Title: N-alpha-acetyltransferase 30 (MAK3) in Saccharomyces cerevisiae

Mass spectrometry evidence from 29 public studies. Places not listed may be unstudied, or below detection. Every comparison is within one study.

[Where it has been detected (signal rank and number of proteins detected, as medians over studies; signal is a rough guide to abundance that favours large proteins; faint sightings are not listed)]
• cultured cells [#2000 of 3800 (25 studies, middle half 1700 to 2300)]

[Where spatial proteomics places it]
• cytosol [yeast cells]

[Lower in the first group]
• ethanol vs glucose as carbon source, wild type — Saccharomyces cerevisiae cells — 1.5-fold (n=4)
• prior heat shock vs no heat shock, 20 h glucose starvation — haploid Saccharomyces cerevisiae cells grown in SCD medium — 1.5-fold (n=4)

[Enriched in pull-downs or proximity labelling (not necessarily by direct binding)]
• DestniID-Odc1 proximity labeling vs empty-vector control — streptavidin pull-downs of desthiobiotin-labeled proteins from Saccharomyces cerevisiae cells — quantified only in DestniID-Odc1 (n=3)